# Total fatty acid composition of human MiaPaCa2 pancreatic cancer cells given control siRNA

MiaPaCa2 cells, derived from a human pancreatic ductal adenocarcinoma, were transfected with a non-targeting control siRNA and grown for three days in serum-containing medium. Total lipids were extracted and hydrolysed, and the released fatty acids were derivatised with a charged tag for LC-MS. The values therefore cover fatty acids from all lipid classes together.

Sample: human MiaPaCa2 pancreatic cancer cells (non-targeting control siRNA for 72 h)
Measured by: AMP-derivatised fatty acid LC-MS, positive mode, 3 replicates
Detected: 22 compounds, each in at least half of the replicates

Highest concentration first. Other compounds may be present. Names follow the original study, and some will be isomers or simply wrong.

18:1-AMP
16:0-AMP
18:0-AMP
16:1-AMP
20:4-AMP
22:6-AMP
22:5-AMP
20:1-AMP
20:3-AMP
18:2-AMP
22:4-AMP
14:0-AMP
17:1-AMP
20:2-AMP
19:1-AMP
22:1-AMP
20:5-AMP
24:1-AMP
22:2-AMP
22:0-AMP
24:0-AMP
20:0-AMP [seen in 2 of 3]

Oleic acid (18:1) leads, followed by palmitic acid (16:0); the 19:0 value largely reflects the added internal standard, and stearic acid (18:0) is much lower. Long-chain polyunsaturated fatty acids such as arachidonic acid (20:4) and docosahexaenoic acid (22:6) are present; human cells cannot make their essential n-3 and n-6 precursors, so these derive largely from the fetal calf serum in the medium. Positional isomers are combined here, so 16:1 and 18:1 each include more than one double-bond position.